Canis lupus TMX3, Thioredoxin related transmembrane protein 3 [F1PIX5]

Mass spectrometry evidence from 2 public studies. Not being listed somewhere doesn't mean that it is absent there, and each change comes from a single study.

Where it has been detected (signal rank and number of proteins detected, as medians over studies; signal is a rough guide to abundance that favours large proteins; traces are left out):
• endothelial colony-forming cells — #890 of 7200 (1 study)

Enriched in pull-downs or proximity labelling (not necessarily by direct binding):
• claudin 10b pull-down vs GFP alone — anti-GFP pull-downs from MDCK-C7 cells expressing tagged human claudins or GFP — 5.2-fold (n=4)
• claudin 11 pull-down vs GFP alone — anti-GFP pull-downs from MDCK-C7 cells expressing tagged human claudins or GFP — 5.6-fold (n=4)
• claudin 12 pull-down vs GFP alone — anti-GFP pull-downs from MDCK-C7 cells expressing tagged human claudins or GFP — 12-fold (n=4)
• claudin 15 pull-down vs GFP alone — anti-GFP pull-downs from MDCK-C7 cells expressing tagged human claudins or GFP — 2.3-fold (n=4); this study has 3 more such comparisons